== Proteome of human foreskin fibroblasts after two days of control siRNA (1 to 264 of 4768) ==

Human foreskin fibroblasts from a male donor were grown in serum-containing medium and transfected with a non-targeting (scrambled) control siRNA. They were harvested two days later for whole-cell expression proteomics.

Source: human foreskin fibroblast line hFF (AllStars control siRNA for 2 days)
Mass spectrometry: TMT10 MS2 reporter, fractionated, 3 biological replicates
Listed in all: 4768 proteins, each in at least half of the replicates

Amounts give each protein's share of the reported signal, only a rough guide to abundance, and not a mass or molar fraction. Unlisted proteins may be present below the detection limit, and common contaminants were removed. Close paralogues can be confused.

AHNAK (Neuroblast differentiation-associated protein AHNAK): 1.7%; VIM (Vimentin): 1.4%; MYH9 (Myosin-9): 0.96%; PLEC (Plectin): 0.95%; ACTB (Actin, cytoplasmic 1): 0.94%; FLNA (Filamin-A): 0.84%; FN1 (Fibronectin): 0.56%; GAPDH (Glyceraldehyde-3-phosphate dehydrogenase): 0.53%; TLN1 (Talin-1): 0.5%; DYNC1H1 (Cytoplasmic dynein 1 heavy chain 1): 0.44%; ENO1 (Alpha-enolase): 0.43%; COL6A3 (Collagen alpha-3(VI) chain): 0.41%; LMNA (Prelamin-A/C): 0.41%; ANXA2/ANXA2P2 (Annexin A2): 0.4%; PKM (Pyruvate kinase PKM): 0.38%; EEF1A1/EEF1A1P5 (Elongation factor 1-alpha 1): 0.38%; VCL (Vinculin): 0.38%.
HSPA8 (Heat shock cognate 71 kDa protein): 0.37%; EEF2 (Elongation factor 2): 0.36%; HSP90AA1 (Heat shock protein HSP 90-alpha): 0.33%; HSPA5 (Endoplasmic reticulum chaperone BiP): 0.32%; CLTC (Clathrin heavy chain 1): 0.31%; HSP90B1 (Endoplasmin): 0.3%; RRBP1 (Ribosome-binding protein 1): 0.3%; TUBA1C (Tubulin alpha-1C chain): 0.3%; TNC (Tenascin): 0.29%; ACTN4 (Alpha-actinin-4): 0.28%; IQGAP1 (Ras GTPase-activating-like protein IQGAP1): 0.27%; MYOF (Myoferlin): 0.27%; PRKDC (DNA-dependent protein kinase catalytic subunit): 0.26%; FLNB (Filamin-B): 0.25%; MSN (Moesin): 0.25%; MAP4 (Microtubule-associated protein 4): 0.24%; ANXA5 (Annexin A5): 0.23%.
TUBB4B (Tubulin beta-4B chain): 0.23%; MAP1B (Microtubule-associated protein 1B): 0.22%; LGALS1 (Galectin-1): 0.22%; ANPEP (Aminopeptidase N): 0.22%; CKAP4 (Cytoskeleton-associated protein 4): 0.22%; SPTAN1 (Spectrin alpha chain, non-erythrocytic 1): 0.22%; NCL (Nucleolin): 0.22%; ANXA1 (Annexin A1): 0.22%; P4HB (Protein disulfide-isomerase): 0.21%; HSPD1 (60 kDa heat shock protein, mitochondrial): 0.21%; PDIA3 (Protein disulfide-isomerase A3): 0.2%; LRP1 (Prolow-density lipoprotein receptor-related protein 1): 0.2%; HSP90AB1 (Heat shock protein HSP 90-beta): 0.2%; PGK1 (Phosphoglycerate kinase 1): 0.2%; SPTBN1 (Spectrin beta chain, non-erythrocytic 1): 0.19%; H2BC15/H2BC9/H2BC18/… (Histone H2B type 1-N): 0.19%; VCP (Transitional endoplasmic reticulum ATPase): 0.18%.
MVP (Major vault protein): 0.18%; ALDOA (Fructose-bisphosphate aldolase A): 0.18%; ANXA6 (Annexin A6): 0.18%; NES (Nestin): 0.18%; LDHA (L-lactate dehydrogenase A chain): 0.17%; CFL1 (Cofilin-1): 0.17%; HNRNPU (Heterogeneous nuclear ribonucleoprotein U): 0.17%; ITGB1 (Integrin beta-1): 0.16%; HDLBP (Vigilin): 0.16%; CAP1 (Adenylyl cyclase-associated protein 1): 0.16%; SND1 (Staphylococcal nuclease domain-containing protein 1): 0.16%; HSPA9 (Stress-70 protein, mitochondrial): 0.16%; CALR (Calreticulin): 0.16%; H1-5 (Histone H1.5): 0.16%; GSN (Gelsolin): 0.16%; GCN1 (Stalled ribosome sensor GCN1): 0.16%; YWHAE (14-3-3 protein epsilon): 0.15%.
EEA1 (Early endosome antigen 1): 0.15%; ACTC1/ACTA1 (Actin, alpha cardiac muscle 1): 0.15%; ACTN1 (Alpha-actinin-1): 0.15%; FASN (Fatty acid synthase): 0.15%; RPL3 (Large ribosomal subunit protein uL3): 0.15%; TKT (Transketolase): 0.15%; CCT8 (T-complex protein 1 subunit theta): 0.15%; COPA (Coatomer subunit alpha): 0.15%; WDR1 (WD repeat-containing protein 1): 0.15%; TAGLN (Transgelin): 0.14%; HSPA4 (Heat shock 70 kDa protein 4): 0.14%; PDIA4 (Protein disulfide-isomerase A4): 0.14%; EPRS1 (Bifunctional glutamate/proline--tRNA ligase): 0.14%; PPIB (Peptidyl-prolyl cis-trans isomerase B): 0.14%; PPIA (Peptidyl-prolyl cis-trans isomerase A): 0.14%; LRPPRC (Leucine-rich PPR motif-containing protein, mitochondrial): 0.14%; KIF5B (Kinesin-1 heavy chain): 0.14%.
HNRNPM (Heterogeneous nuclear ribonucleoprotein M): 0.14%; MYH10 (Myosin-10): 0.14%; STIP1 (Stress-induced-phosphoprotein 1): 0.13%; HNRNPD (Heterogeneous nuclear ribonucleoprotein D0): 0.13%; CAND1 (Cullin-associated NEDD8-dissociated protein 1): 0.13%; COL1A1 (Collagen alpha-1(I) chain): 0.13%; PDCD6IP (Programmed cell death 6-interacting protein): 0.13%; PABPC1/PABPC3 (Polyadenylate-binding protein 1): 0.13%; EIF4A1 (Eukaryotic initiation factor 4A-I): 0.13%; PFN1 (Profilin-1): 0.13%; PLS3 (Plastin-3): 0.13%; CALU (Calumenin): 0.13%; CANX (Calnexin): 0.13%; H4C1 (Histone H4): 0.13%; CCT5 (T-complex protein 1 subunit epsilon): 0.13%; CALD1 (Caldesmon 1): 0.13%; COL12A1 (Collagen alpha-1(XII) chain): 0.13%.
RPL35 (Large ribosomal subunit protein uL29): 0.13%; UBA1 (Ubiquitin-like modifier-activating enzyme 1): 0.13%; TPI1 (Triosephosphate isomerase): 0.13%; NPM1 (Nucleophosmin): 0.12%; GDI2 (Rab GDP dissociation inhibitor beta): 0.12%; YWHAZ (14-3-3 protein zeta/delta): 0.12%; THBS1 (Thrombospondin-1): 0.12%; EIF4G1 (Eukaryotic translation initiation factor 4 gamma 1): 0.12%; HNRNPA1/HNRNPA1L3/HNRNPA1L2 (Heterogeneous nuclear ribonucleoprotein A1): 0.12%; RPN1 (Dolichyl-diphosphooligosaccharide--protein glycosyltransferase subunit 1): 0.12%; CCT7 (T-complex protein 1 subunit eta): 0.12%; RAB1A (Ras-related protein Rab-1A): 0.12%; ACLY (ATP-citrate synthase): 0.12%; HSPG2 (Basement membrane-specific heparan sulfate proteoglycan core protein): 0.12%; EEF1G (Elongation factor 1-gamma): 0.12%; ATP5F1A (ATP synthase F(1) complex subunit alpha, mitochondrial): 0.12%; CAST (Calpastatin): 0.12%.
VDAC1 (Non-selective voltage-gated ion channel VDAC1): 0.12%; ATP2A2 (Sarcoplasmic/endoplasmic reticulum calcium ATPase 2): 0.12%; CTTN (Src substrate cortactin): 0.11%; CCT6A (T-complex protein 1 subunit zeta): 0.11%; LMO7 (LIM domain 7): 0.11%; RPS3A (Small ribosomal subunit protein eS1): 0.11%; XRCC5 (X-ray repair cross-complementing protein 5): 0.11%; SERPINH1 (Serpin H1): 0.11%; RACK1 (Small ribosomal subunit protein RACK1): 0.11%; MTHFD1 (C-1-tetrahydrofolate synthase, cytoplasmic): 0.11%; GSTP1 (Glutathione S-transferase P): 0.11%; MAP1A (Microtubule-associated protein 1A): 0.11%; HNRNPL (Heterogeneous nuclear ribonucleoprotein L): 0.11%; H3C1/H3C15/H3-4 (Histone H3.1): 0.11%; CCT3 (T-complex protein 1 subunit gamma): 0.11%; NUMA1 (Nuclear mitotic apparatus protein 1): 0.11%; DPYSL2 (Dihydropyrimidinase-related protein 2): 0.11%.
FSCN1 (Fascin): 0.11%; PRDX1 (Peroxiredoxin-1): 0.11%; COL6A1 (Collagen alpha-1(VI) chain): 0.11%; MYL12A/MYL12B (Myosin regulatory light chain 12A): 0.11%; CCT2 (T-complex protein 1 subunit beta): 0.1%; SYNCRIP (Heterogeneous nuclear ribonucleoprotein Q): 0.1%; AP2B1 (AP-2 complex subunit beta): 0.1%; GFPT1 (Glutamine--fructose-6-phosphate aminotransferase [isomerizing] 1): 0.1%; RPL4 (Large ribosomal subunit protein uL4): 0.1%; HADHA (Trifunctional enzyme subunit alpha, mitochondrial): 0.1%; CORO1C (Coronin-1C): 0.1%; YARS1 (Tyrosine--tRNA ligase, cytoplasmic): 0.1%; RPS3 (Small ribosomal subunit protein uS3): 0.1%; HK1 (Hexokinase-1): 0.1%; RPL5 (Large ribosomal subunit protein uL18): 0.1%; HNRNPA2B1 (Heterogeneous nuclear ribonucleoproteins A2/B1): 0.1%; UGGT1 (UDP-glucose:glycoprotein glucosyltransferase 1): 0.1%.
CAVIN1 (Caveolae-associated protein 1): 0.1%; MYO1C (Unconventional myosin-Ic): 0.1%; CKAP5 (Cytoskeleton-associated protein 5): 0.1%; KTN1 (Kinectin): 0.1%; ATP5F1B (ATP synthase F(1) complex subunit beta, mitochondrial): 0.1%; NME2/NME2P1 (Nucleoside diphosphate kinase B): 0.1%; HSPH1 (Heat shock protein 105 kDa): 0.1%; CCT4 (T-complex protein 1 subunit delta): 0.1%; ALDH1A1 (Aldehyde dehydrogenase 1A1): 0.099%; SNRNP200 (U5 small nuclear ribonucleoprotein 200 kDa helicase): 0.099%; YWHAQ (14-3-3 protein theta): 0.099%; HSPA1B/HSPA1A (Heat shock 70 kDa protein 1B): 0.098%; COPB2 (Coatomer subunit beta'): 0.098%; EIF3A (Eukaryotic translation initiation factor 3 subunit A): 0.098%; LMNB1 (Lamin-B1): 0.097%; RPL6 (Large ribosomal subunit protein eL6): 0.096%; COL1A2 (Collagen alpha-2(I) chain): 0.096%.
FBN1 (Fibrillin-1): 0.096%; MDH2 (Malate dehydrogenase, mitochondrial): 0.095%; LDHB (L-lactate dehydrogenase B chain): 0.095%; TAGLN2 (Transgelin-2): 0.095%; TPR (Nucleoprotein TPR): 0.095%; TCP1 (T-complex protein 1 subunit alpha): 0.095%; ATP2B4 (Plasma membrane calcium-transporting ATPase 4): 0.094%; HMGB1/HMGB1P1 (High mobility group protein B1): 0.093%; MACF1 (Microtubule-actin cross-linking factor 1, isoforms 1/2/3/4/5): 0.093%; NONO (Non-POU domain-containing octamer-binding protein): 0.092%; SEPTIN9 (Septin-9): 0.092%; CAPRIN1 (Caprin-1): 0.092%; TPP2 (Tripeptidyl-peptidase 2): 0.092%; DHX9 (ATP-dependent RNA helicase A): 0.092%; PCBP1 (Poly(rC)-binding protein 1): 0.091%; RPL13 (Large ribosomal subunit protein eL13): 0.091%; RNH1 (Ribonuclease inhibitor): 0.091%.
ATIC (Bifunctional purine biosynthesis protein ATIC): 0.09%; SERPINB2 (Plasminogen activator inhibitor 2): 0.09%; ATP1A1 (Sodium/potassium-transporting ATPase subunit alpha-1): 0.09%; CAPN2 (Calpain-2 catalytic subunit): 0.09%; FKBP10 (Peptidyl-prolyl cis-trans isomerase FKBP10): 0.09%; RPS4X (Small ribosomal subunit protein eS4, X isoform): 0.09%; COL6A2 (Collagen alpha-2(VI) chain): 0.09%; LIMA1 (LIM domain and actin-binding protein 1): 0.09%; CLIC1 (Chloride intracellular channel protein 1): 0.089%; AARS1 (Alanine--tRNA ligase, cytoplasmic): 0.088%; SEC31A (Protein transport protein Sec31A): 0.088%; RPS27A (Ubiquitin-ribosomal protein eS31 fusion protein): 0.088%; HYOU1 (Hypoxia up-regulated protein 1): 0.088%; HM13 (Signal peptide peptidase): 0.088%; PLIN3 (Perilipin-3): 0.087%; ITGA2 (Integrin alpha-2): 0.087%; MYO1B (Unconventional myosin-Ib): 0.086%.
XRCC6 (X-ray repair cross-complementing protein 6): 0.086%; CSRP1 (Cysteine and glycine-rich protein 1): 0.086%; PSMD1 (26S proteasome non-ATPase regulatory subunit 1): 0.086%; PSMD2 (26S proteasome non-ATPase regulatory subunit 2): 0.085%; PRPF8 (Pre-mRNA-processing-splicing factor 8): 0.085%; KLC1 (Kinesin light chain 1): 0.085%; ESYT1 (Extended synaptotagmin-1): 0.085%; RPS2 (Small ribosomal subunit protein uS5): 0.085%; NIBAN2 (Protein Niban 2): 0.085%; AP2A1 (AP-2 complex subunit alpha-1): 0.084%; HNRNPK (Heterogeneous nuclear ribonucleoprotein K): 0.084%; DST (Dystonin): 0.084%; SLC25A6 (ADP/ATP translocase 3): 0.084%; UGDH (UDP-glucose 6-dehydrogenase): 0.084%; GPI (Glucose-6-phosphate isomerase): 0.083%; GANAB (Neutral alpha-glucosidase AB): 0.083%; YWHAH (14-3-3 protein eta): 0.082%.
DBN1 (Drebrin): 0.082%; GLUD1/GLUD2 (Glutamate dehydrogenase 1, mitochondrial): 0.082%; HARS1 (Histidine--tRNA ligase, cytoplasmic): 0.082%; PFKP (ATP-dependent 6-phosphofructokinase, platelet type): 0.081%; TXN (Thioredoxin): 0.081%; RECQL (ATP-dependent DNA helicase Q1): 0.081%; CLIC4 (Chloride intracellular channel protein 4): 0.081%; BZW1 (eIF5-mimic protein 2): 0.081%; PDIA6 (Protein disulfide-isomerase A6): 0.081%; IGF2R (Cation-independent mannose-6-phosphate receptor): 0.081%; EZR (Ezrin): 0.081%; AHNAK2 (Protein AHNAK2): 0.08%; GARS1 (Glycine--tRNA ligase): 0.08%; PARP1 (Poly [ADP-ribose] polymerase 1): 0.08%; DARS1 (Aspartate--tRNA ligase, cytoplasmic): 0.079%; COPB1 (Coatomer subunit beta): 0.079%; CTNNA1 (Catenin alpha-1): 0.078%.
IPO5 (Importin-5): 0.078%; ILF3 (Interleukin enhancer-binding factor 3): 0.078%; GLG1 (Golgi apparatus protein 1): 0.078%; RPS18 (Small ribosomal subunit protein uS13): 0.077%; VDAC2 (Non-selective voltage-gated ion channel VDAC2): 0.077%; CAPZB (F-actin-capping protein subunit beta): 0.077%; CSE1L (Exportin-2): 0.076%; ACADVL (Very long-chain specific acyl-CoA dehydrogenase, mitochondrial): 0.076%; UBA6 (Ubiquitin-like modifier-activating enzyme 6): 0.076%; TALDO1 (Transaldolase): 0.076%; ITGA6 (Integrin alpha-6): 0.076%; LARS1 (Leucine--tRNA ligase, cytoplasmic): 0.076%; SUPT16H (FACT complex subunit SPT16): 0.076%; ATL3 (Atlastin-3): 0.076%; EEF1D (Elongation factor 1-delta): 0.075%; MYLK (Myosin light chain kinase, smooth muscle): 0.075%; ARPC2 (Actin-related protein 2/3 complex subunit 2): 0.075%.
ASPH (Aspartyl/asparaginyl beta-hydroxylase): 0.075%; PA2G4 (Proliferation-associated protein 2G4): 0.075%; KPNB1 (Importin subunit beta-1): 0.075%; ACTR3 (Actin-related protein 3): 0.075%; DPYSL3 (Dihydropyrimidinase-related protein 3): 0.074%; RPL28 (Large ribosomal subunit protein eL28): 0.074%; RAI14 (Ankycorbin): 0.074%; CSPG4 (Chondroitin sulfate proteoglycan 4): 0.074%; BCAP31 (B-cell receptor-associated protein 31): 0.074%.

The top of the list is typical of fibroblasts: vimentin, fibronectin, collagen VI, tenascin, LRP1 and aminopeptidase N (CD13), together with abundant actomyosin and cytoskeletal proteins.